**Gallus gallus LYRM4, LYR motif containing 4 [A0A3Q3ATB4]**

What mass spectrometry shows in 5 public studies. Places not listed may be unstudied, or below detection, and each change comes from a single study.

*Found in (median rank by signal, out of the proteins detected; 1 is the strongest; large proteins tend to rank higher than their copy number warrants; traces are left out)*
- DT40 cells — #2000 of 5100 (2 studies, 1300 to 2600)
- midbrain — #2100 of 5800 (1 study)
- chondrogenic micromass culture — #2900 of 5900 (1 study)
- liver — #3200 of 5300 (1 study)